Mesocricetus auratus Pea15 (Astrocytic phosphoprotein PEA-15)

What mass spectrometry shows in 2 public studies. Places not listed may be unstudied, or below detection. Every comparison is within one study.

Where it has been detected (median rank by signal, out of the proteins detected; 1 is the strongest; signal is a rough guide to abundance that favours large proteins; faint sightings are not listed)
- inferior colliculus | rank 320 of 5000 (1 study)
- BHK-21 cells | rank 3200 of 7000 (1 study)

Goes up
- 4 °C cold exposure vs 37 °C [hamster BHK-21 fibroblast cells]: 1.9-fold (n=4)